## Sus scrofa Patatin like phospholipase domain containing 6 (PNPLA6)

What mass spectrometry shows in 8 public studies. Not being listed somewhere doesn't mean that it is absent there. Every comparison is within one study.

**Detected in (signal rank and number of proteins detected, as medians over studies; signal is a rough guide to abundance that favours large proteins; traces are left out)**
  pituitary gland [no. 1800 of 6400 (1 study)]
  caudate nucleus [no. 1600 of 5100 (1 study)]
  granulosa cells [no. 1600 of 3700 (2 studies, 1100 to 2100)]
  pancreatic ductal organoids [no. 3100 of 8300 (1 study)]
  anterior pituitary cells [no. 3200 of 6400 (1 study)]
  right ventricle [no. 2900 of 5000 (1 study)]
  left ventricle [no. 3000 of 5000 (1 study)]
  left atrium [no. 3200 of 5200 (1 study)]
  cerebral cortex [no. 3000 of 4600 (1 study)]
  lung [no. 3500 of 6100 (1 study)]
  right atrium [no. 3300 of 5200 (1 study)]